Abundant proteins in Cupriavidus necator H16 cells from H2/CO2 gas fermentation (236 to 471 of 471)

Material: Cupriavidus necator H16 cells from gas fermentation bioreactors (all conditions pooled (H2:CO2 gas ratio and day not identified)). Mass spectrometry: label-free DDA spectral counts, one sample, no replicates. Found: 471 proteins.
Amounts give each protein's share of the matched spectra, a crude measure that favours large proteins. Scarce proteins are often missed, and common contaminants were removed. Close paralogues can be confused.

rank	gene	accession	description	share (ppm)
236	hisA	A0A1K0IMJ2	1-(5-phosphoribosyl)-5-[(5-phosphoribosylamino)methylideneamino] imidazole-4-carboxamide isomerase	1000
237	DDK22_12905	A0A367PJB9	SDR family NAD(P)-dependent oxidoreductase	1000
238	DDK22_09505	A0A367PKN2	Uncharacterized protein	1000
239	purD	A0A367PLX3	Phosphoribosylamine--glycine ligase	1000
240	BJN34_08865	A0A1U9UN27	Universal stress protein	1000
241	rpsT	A0A1K0JK83	Small ribosomal subunit protein bS20	1000
242	bamD	A0A1K0JLZ3	Outer membrane protein assembly factor BamD	1000
243	dapD	A0A1K0IGC6	2,3,4,5-tetrahydropyridine-2,6-dicarboxylate N-succinyltransferase	1000
244	pyrG	A0A1K0J6R6	CTP synthase	1000
245	surA	A0A1K0JDZ0	Chaperone SurA	1000
246	CNECB9_3280005	A0A1K0JFC7	Putative antioxidant protein	1000
247	BJN34_06780	A0A1U9ULU1	C4-dicarboxylate ABC transporter	1000
248	BJN34_06075	A0A1U9UMJ2	Aminotransferase	1000
249	proS	A0A1U9USL3	Proline--tRNA ligase	1000
250	ilvI	A0A1K0IDZ6	Acetolactate synthase	1000
251	BJN34_32225	A0A1U9V2D1	Glutamate dehydrogenase	1000
252	ilvH	A0A1K0J7N2	Acetolactate synthase small subunit	1000
253	tal	A0A1U9UPM4	Transaldolase	1000
254	icd2	Q8KLU4	Isocitrate dehydrogenase	1000
255	phaR	A0A367P9U1	Polyhydroxyalkanoate synthesis repressor PhaR	900
256	CNECB9_300002	A0A1K0IG58	Cytochrome c-555	900
257	Q6EC22	Q6EC22	PHA-granule associated protein 3	900
258	DDK22_07730	A0A367PMI9	Potassium binding protein Kbp	900
259	DDK22_04765	A0A367PPB9	NAD(P) transhydrogenase subunit beta	900
260	DDK22_29100	A0A367PAZ6	Ysc84 actin-binding domain-containing protein	900
261	rpmA	A0A1K0JVN7	Large ribosomal subunit protein bL27	900
262	BJN34_18200	A0A1U9UT25	Cytochrome c1	900
263	BJN34_15010	A0A1U9URY5	Peptidyl-prolyl cis-trans isomerase	900
264	BJN34_06350	A0A1U9UL76	peptidylprolyl isomerase	900
265	CNECB9_510007	A0A1K0INW1	YicC family protein	900
266	yddQ	A0A1K0IBF6	Uncharacterized isochorismatase family protein YddQ	900
267	DDK22_09110	A0A367PLQ6	BON domain-containing protein	900
268	CNECB9_2780004	A0A1K0JLU9	Lipoprotein	900
269	BJN34_17710	A0A1U9USN4	enoyl-CoA hydratase	900
270	BJN34_14235	A0A1U9UQH9	2-aminoadipate aminotransferase	900
271	BJN34_07715	A0A1U9UMX4	Acetyl-CoA acetyltransferase	900
272	gatB	A0A1K0JNI1	Aspartyl/glutamyl-tRNA(Asn/Gln) amidotransferase subunit B	900
273	dnaN	A0A1K0JD75	Beta sliding clamp	900
274	atpF	A0A1K0IAK6	ATP synthase subunit b	900
275	DDK22_21600	A0A367PEQ5	Isocitrate dehydrogenase	900
276	CNECB9_4580003	A0A1K0IYS3	DNA-binding response regulator	900
277	kdsA	A0A1U9UL56	2-dehydro-3-deoxyphosphooctonate aldolase	900
278	ffh	A0A1U9USJ3	Signal recognition particle protein	900
279	prpC2	Q2Z1A8	Citrate synthase	900
280	mreB	A0A1K0JNY1	Cell shape-determining protein MreB	900
281	BJN34_06935	A0A1U9UMH5	ABC transporter substrate-binding protein	900
282	purL	A0A367PBI0	Phosphoribosylformylglycinamidine synthase	900
283	DDK22_23755	A0A367PEU3	NAD(P)H-quinone oxidoreductase	900
284	petA	A0A367PMF0	Ubiquinol-cytochrome c reductase iron-sulfur subunit	900
285	DDK22_22210	A0A367PGP6	HIT family protein	780
286	purH	A0A1K0I9L6	Bifunctional purine biosynthesis protein PurH	780
287	rpsL	A0A1K0IAT3	Small ribosomal subunit protein uS12	780
288	BJN34_32360	A0A1U9V0W4	Aldehyde dehydrogenase	780
289	pal	A0A1U9URN1	Peptidoglycan-associated lipoprotein	780
290	trpB	A0A1U9UQU6	Tryptophan synthase beta chain	780
291	BJN34_04955	A0A1U9UM41	Quinone oxidoreductase	780
292	BJN34_06800	A0A1U9ULS0	Succinyl-CoA--3-ketoacid-CoA transferase	780
293	DDK22_18405	A0A367PIK9	Peptidyl-prolyl cis-trans isomerase	780
294	glmM	A0A367PIT6	Phosphoglucosamine mutase	780
295	lptA	A0A367PJY5	Lipopolysaccharide export system protein LptA	780
296	DDK22_07490	A0A367PPG1	DUF5666 domain-containing protein	780
297	lon	A0A1U9UME1	Lon protease	780
298	DDK22_26830	A0A367PCX0	Aspartate aminotransferase family protein	780
299	aspS	A0A1U9UJL6	Aspartate--tRNA(Asp/Asn) ligase	780
300	CNECB9_5340024	A0A1K0JNN6	ACP phosphodieterase	780
301	nosC	A0A1K0J2I5	Putative cytochrome c-type protein	780
302	FAHD	A0A1K0IVU7	Acylpyruvase FAHD1, mitochondrial	780
303	CNECB9_30024	A0A1K0ITR6	DUF1254 domain-containing protein	780
304	CNECB9_460015	A0A1K0IMG4	Histone-like protein	780
305	rpsF	A0A1K0IFM1	Small ribosomal subunit protein bS6	780
306	fabD	A0A1K0IB82	Malonyl CoA-acyl carrier protein transacylase	780
307	DDK22_20640	A0A367PG88	Ribonucleoside-diphosphate reductase	780
308	DDK22_32210	A0A367P962	Response regulator	780
309	BJN34_03045	A0A1U9UJR3	Histidine phosphatase family protein	780
310	cpaC	A0A1K0IGV8	Flp pilus assembly protein secretin CpaC	780
311	DDK22_14950	A0A367PLD4	Helix-turn-helix domain-containing protein	780
312	proC	A0A367PEX1	Pyrroline-5-carboxylate reductase	780
313	DDK22_22135	A0A367PEL2	SPOR domain-containing protein	780
314	DDK22_26625	A0A367PEB6	Oxidoreductase	780
315	BJN34_16635	A0A1U9USU9	Response regulator	780
316	valS	A0A1U9UR55	Valine--tRNA ligase	780
317	pmbA	A0A1U9UQW8	Metalloprotease PmbA	780
318	CNECB9_920004	A0A1K0K086	Cell division protein ZapA	780
319	CNECB9_790002	A0A1K0JR43	Penicillin-binding protein activator LpoB	780
320	fabI	A0A1K0JIQ7	Enoyl-[acyl-carrier-protein] reductase	780
321	clpX	A0A1K0JH65	ATP-dependent Clp protease ATP-binding subunit ClpX	780
322	CNECB9_5070003	A0A1K0IN53	Cytochrome c553	780
323	DDK22_10145	A0A367PNH7	Tripartite tricarboxylate transporter substrate binding protein	780
324	DDK22_29045	A0A367PAY6	Xaa-Pro aminopeptidase	780
325	BJN34_24460	A0A1U9UWC7	Aconitate hydratase B	780
326	BJN34_15595	A0A1U9URH3	Bifunctional pyr operon transcriptional regulator/uracil phosphoribosyltransferase	780
327	BJN34_07870	A0A1U9UN03	TatD family deoxyribonuclease	780
328	BJN34_01800	A0A1U9UIY2	serine-type D-Ala-D-Ala carboxypeptidase	780
329	CNECB9_5360053	A0A1K0JK21	DUF748 domain-containing protein	780
330	atoD	A0A1K0IQX7	Acetoacetyl-CoA transferase, alpha subunit	780
331	hisG	A0A1K0JUY2	ATP phosphoribosyltransferase	650
332	hemL	A0A1U9UKG9	Glutamate-1-semialdehyde 2,1-aminomutase	650
333	kdsD	A0A1K0IVX3	D-arabinose 5-phosphate isomerase	650
334	fdhB	A0A1K0IA46	Formate dehydrogenase iron-sulfur subunit	650
335	CNECB9_1560008	A0A1K0IA00	ADP/GDP-polyphosphate phosphotransferase	650
336	CNECB9_1560009	A0A1K0J4X8	Universal stress protein	650
337	BJN34_00810	A0A1U9UIE8	Enoyl-CoA hydratase	650
338	ccoO	A0A367P838	Cytochrome-c oxidase, cbb3-type subunit II	650
339	DDK22_07060	A0A367PMX8	Aldehyde dehydrogenase family protein	650
340	yeaG	A0A1K0IQ21	PrkA AAA domain-containing protein	650
341	yliB	A0A1K0JHV9	Glutathione-binding protein GsiB	650
342	P95604	P95604	[NiFe] hydrogenase-like protein large subunit	650
343	waaD	A0A1K0IRF4	ADP-L-glycero-D-manno-heptose-6-epimerase	650
344	STOML	A0A1K0IRU0	Stomatin-like protein 2, mitochondrial	650
345	DDK22_12160	A0A367PK15	Pirin family protein	650
346	DDK22_01490	A0A367PT11	N-acetyltransferase	650
347	leuS	A0A367PP28	Leucine--tRNA ligase	650
348	DDK22_09340	A0A367PLK2	L-serine dehydratase	650
349	murF	A0A367PDC7	UDP-N-acetylmuramoyl-tripeptide--D-alanyl-D-alanine ligase	650
350	DDK22_33110	A0A367P9Q0	Chemotaxis protein CheW	650
351	BJN34_16950	A0A1U9USG0	DUF2147 domain-containing protein	650
352	trpS	A0A1K0J3C9	Tryptophan--tRNA ligase	650
353	BJN34_12185	A0A1U9UPC9	Nucleoid-associated protein BJN34_12185	650
354	DDK22_04340	A0A367PPN2	Tripartite tricarboxylate transporter substrate binding protein	650
355	DDK22_09160	A0A367PNZ3	M20/M25/M40 family metallo-hydrolase	650
356	BJN34_16670	A0A1U9US44	Adenylosuccinate lyase	650
357	hisH	A0A367PJT4	Imidazole glycerol phosphate synthase subunit HisH	650
358	rpoD	A0A1U9UR08	RNA polymerase sigma factor RpoD	650
359	DDK22_29265	A0A367PCV9	Tripartite tricarboxylate transporter substrate binding protein	650
360	ypfJ	A0A1K0J3H3	Metalloprotease	650
361	CNECB9_1420005	A0A1K0J4G2	ABC-type transporter, periplasmic component: PepT family	650
362	BJN34_02710	A0A1U9UJI9	Xanthine dehydrogenase family protein molybdopterin-binding subunit	650
363	folD	A0A1K0J242	Bifunctional protein FolD	650
364	BJN34_18380	A0A1U9UTE2	Glutamate synthase	650
365	yidC	A0A1U9UU03	Membrane protein insertase YidC	650
366	BJN34_32190	A0A1U9V0P2	HAMP domain-containing protein	650
367	DDK22_34305	A0A367P817	Pseudouridine synthase	650
368	argD	A0A1U9URU8	Acetylornithine aminotransferase	520
369	BJN34_16030	A0A1U9URR2	Sulfite reductase	520
370	BJN34_15450	A0A1U9URJ9	Protein-L-isoaspartate O-methyltransferase	520
371	frr	A0A1U9UPZ0	Ribosome-recycling factor	520
372	BJN34_11575	A0A1U9UP05	thioredoxin-dependent peroxiredoxin	520
373	BJN34_06715	A0A1U9UN44	O-acetylhomoserine aminocarboxypropyltransferase	520
374	BJN34_02375	A0A1U9UJV2	PTS sugar transporter subunit IIA	520
375	rpoZ	A0A1K0JIJ2	DNA-directed RNA polymerase subunit omega	520
376	BJN34_16055	A0A1U9URX2	2-hydroxy-3-oxopropionate reductase	520
377	hisD	A0A367PLS9	Histidinol dehydrogenase	520
378	DDK22_12980	A0A367PKG0	DUF853 domain-containing protein	520
379	minE	A0A1K0JA26	Cell division topological specificity factor	520
380	DDK22_12410	A0A367PJW3	Lipoprotein	520
381	DDK22_14230	A0A367PJJ0	Energy transducer TonB	520
382	DDK22_17005	A0A367PJF4	Lipoprotein	520
383	DDK22_16790	A0A367PJB7	DUF541 domain-containing protein	520
384	DDK22_21620	A0A367PGZ1	Nucleotide-binding protein DDK22_21620	520
385	DDK22_21770	A0A367PFS9	Cobalamin adenosyltransferase	520
386	DDK22_27645	A0A367PCE5	Amidase	520
387	hppD	A0A367P5Z8	4-hydroxyphenylpyruvate dioxygenase	520
388	DDK22_07325	A0A367PMD1	Glycine zipper 2TM domain-containing protein	520
389	BJN34_29365	A0A1U9UZH8	ABC transporter	520
390	BJN34_20945	A0A1U9UUJ3	Flp pilus assembly protein CpaB	520
391	BJN34_18190	A0A1U9UU97	ClpXP protease specificity-enhancing factor	520
392	BJN34_16905	A0A1U9UTI5	Biotin carboxyl carrier protein of acetyl-CoA carboxylase	520
393	htpG	A0A367PNB3	Chaperone protein HtpG	520
394	DDK22_02795	A0A367PQS5	Dipeptidase	520
395	DDK22_03470	A0A367PRM0	NADP-dependent succinate-semialdehyde dehydrogenase I	520
396	P95603	P95603	hydrogenase (acceptor)	520
397	CNECB9_130010	A0A1K0JEF1	C-terminal processing peptidase-3, periplasmic	520
398	ttuD	A0A1K0JQS5	Putative hydroxypyruvate reductase	520
399	rpmB	A0A1K0J7P4	Large ribosomal subunit protein bL28	520
400	DDK22_16695	A0A367PHG9	Sulfate adenylyltransferase subunit 2	520
401	cpg	A0A1K0IN40	Carboxypeptidase G2	520
402	ddlB	A0A1K0INH1	D-alanine--D-alanine ligase	520
403	BJN34_00625	A0A1U9UJ03	Uncharacterized protein	520
404	glyS	A0A1U9UJ99	Glycine--tRNA ligase beta subunit	520
405	purC	A0A1U9UJR8	Phosphoribosylaminoimidazole-succinocarboxamide synthase	520
406	yfaU	A0A1K0IT50	Putative 2,4-dihydroxyhept-2-ene-1,7-dioic acid-like aldolase	520
407	gyrB	A0A367P915	DNA gyrase subunit B	520
408	DDK22_31245	A0A367P9M7	Asparaginase	520
409	DDK22_24335	A0A367PDF2	Molybdopterin oxidoreductase family protein	520
410	BJN34_15750	A0A1U9URS1	OmpA family protein	520
411	accC	A0A1K0IS38	Biotin carboxylase	520
412	BJN34_20330	A0A1U9UU62	MFS transporter	520
413	thrS	A0A1K0IQW9	Threonine--tRNA ligase	520
414	CNECB9_5140049	A0A1K0INM8	Predicted RNA-binding protein containing KH domain	520
415	ccoG	A0A1K0ILA6	4Fe-4S ferredoxin, iron-sulfur binding	520
416	livK	A0A1K0IJJ0	ABC-type transporter, periplasmic component: HAAT family	520
417	purT	A0A1K0IEQ2	Formate-dependent phosphoribosylglycinamide formyltransferase	520
418	CNECB9_1690007	A0A1K0IAC4	ABC-type transporter, periplasmic component	520
419	hemE	A0A1K0IAL4	Uroporphyrinogen decarboxylase	520
420	DDK22_35615	A0A367P7F6	Amidohydrolase	390
421	DDK22_32840	A0A367PAL3	Bifunctional UDP-4-keto-pentose/UDP-xylose synthase	390
422	BJN34_19755	A0A1U9UTW0	DNA topoisomerase	390
423	mraZ	A0A1U9USL5	Transcriptional regulator MraZ	390
424	leuB	A0A1U9US68	3-isopropylmalate dehydrogenase	390
425	BJN34_10540	A0A1U9UNG1	Succinyldiaminopimelate transaminase	390
426	glmS	A0A367P7N7	Glutamine--fructose-6-phosphate aminotransferase [isomerizing]	390
427	cysS	A0A1U9UM67	Cysteine--tRNA ligase	390
428	DDK22_34835	A0A367P7S9	Cold shock-like protein CspA	390
429	DDK22_37530	A0A367P8K5	Phosphoenolpyruvate carboxylase	390
430	DDK22_36195	A0A367P8Y0	Alpha-ketoacid dehydrogenase subunit beta	390
431	DDK22_34275	A0A367PA80	Tripartite tricarboxylate transporter substrate binding protein	390
432	hisS	A0A367PKW4	Histidine--tRNA ligase	390
433	trpC	A0A367PC21	Indole-3-glycerol phosphate synthase	390
434	ychF	A0A367PC29	Ribosome-binding ATPase YchF	390
435	prfB	A0A367PCS6	Peptide chain release factor 2	390
436	ribD	A0A367PL90	Riboflavin biosynthesis protein RibD	390
437	grpE	A0A1U9UL05	Protein GrpE	390
438	greA	A0A367PJT6	Transcription elongation factor GreA	390
439	DDK22_08600	A0A367PP13	Amino acid ABC transporter ATP-binding protein	390
440	DDK22_05690	A0A367PNR4	Thiamine phosphate synthase	390
441	DDK22_05650	A0A367PNG0	3-deoxy-D-manno-oct-2-ulosonic acid (Kdo) hydroxylase	390
442	DDK22_07530	A0A367PND4	Aminopeptidase N	390
443	DDK22_09910	A0A367PLV7	DEAD-box ATP-dependent RNA helicase RhpA	390
444	BJN34_04605	A0A1U9UL69	3-methylmercaptopropionyl-CoA dehydrogenase	390
445	rnr	A0A1U9UR40	Ribonuclease R	390
446	BJN34_04590	A0A1U9UKD9	Lipoprotein	390
447	aroC	A0A1K0JKI2	Chorismate synthase	390
448	glmU	A0A1K0I975	Bifunctional protein GlmU	390
449	A0A1K0IDL2	A0A1K0IDL2	FAD-binding PCMH-type domain-containing protein	390
450	CNECB9_3740010	A0A1K0IIK6	Uncharacterized protein	390
451	hflC	A0A1K0J3H9	Protein HflC	390
452	ggt	A0A367PDR4	Glutathione hydrolase proenzyme	390
453	DDK22_23395	A0A367PDS8	Metalloprotease TldD	390
454	DDK22_14820	A0A367PJ38	Vitamin B12-dependent ribonucleotide reductase	390
455	DDK22_16510	A0A367PJR8	Peptidase	390
456	hslJ	A0A1K0IGS1	Heat shock protein HslJ	390
457	panB	A0A1K0IKG8	3-methyl-2-oxobutanoate hydroxymethyltransferase	390
458	metK	A0A1K0ILV9	S-adenosylmethionine synthase	390
459	ftsZ	A0A1K0INB4	Cell division protein FtsZ	390
460	CNECB9_4980029	A0A1K0INJ3	Acyl-CoA dehydrogenase	390
461	ttgD	A0A1K0INK2	Toluene ABC transport system permease protein TtgD	390
462	tsaC	A0A1K0IQ54	4-formylbenzenesulfonate dehydrogenase TsaC1/TsaC2	390
463	erpA	A0A1K0IR53	Putative iron-sulfur cluster insertion protein ErpA	390
464	carA	A0A1K0J0T8	Carbamoyl phosphate synthase small chain	390
465	ilvD	A0A1K0J2K7	Dihydroxy-acid dehydratase	390
466	cysM	A0A1K0J8R0	Cysteine synthase	390
467	CNECB9_2380021	A0A1K0J962	Cold shock-like protein CspA	390
468	tyrS	A0A1K0JFB9	Tyrosine--tRNA ligase	390
469	nuoD	A0A1K0JHY1	NADH-quinone oxidoreductase subunit D	390
470	CNECB9_2140002	A0A1K0JI28	NADPH-dependent FMN reductase	390
471	DDK22_07600	A0A367PPL0	Adenine deaminase	390